Sperm associated antigen 9 (SPAG9) in Sus scrofa [A0A287BLH2]

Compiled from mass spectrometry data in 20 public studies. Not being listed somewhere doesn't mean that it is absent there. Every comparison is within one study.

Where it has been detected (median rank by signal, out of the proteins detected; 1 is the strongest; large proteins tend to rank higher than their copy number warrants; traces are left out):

- longissimus dorsi muscle | rank 300 of 5100 (1 study)
- endometrium | rank 600 of 5100 (1 study)
- anterior pituitary cells | rank 1000 of 6400 (1 study)
- cerebral cortex | rank 1100 of 4600 (1 study)
- caudate nucleus | rank 1500 of 5100 (1 study)
- pancreatic ductal organoids | rank 1900 of 8300 (1 study)
- IPEC-J2 cells (Sus scrofa with Salmonella enterica) | rank 1100 of 2100 (1 study)
- lung lower lobe | rank 1400 of 3200 (1 study)
- sperm | rank 880 of 1300 (1 study)
- sperm | rank 1000 of 1700 (1 study)
- heart left ventricle | rank 1500 of 3500 (1 study)
- lung | rank 1800 of 4600 (1 study)
- skeletal muscle | rank 1500 of 3000 (1 study)
- lung | rank 1800 of 4200 (2 studies, 1100 to 2500)
- IPEC-J2 cells | rank 1300 of 2000 (1 study)
- lung upper lobe | rank 1700 of 2900 (1 study)
- cecum | rank 2000 of 3500 (1 study)
- pancreas | rank 2800 of 6500 (2 studies)
- ileum | rank 2000 of 3300 (1 study)
- pituitary gland | rank 2900 of 6400 (1 study)
- kidney | rank 2200 of 3300 (1 study)
- liver | rank 3200 of 5600 (1 study)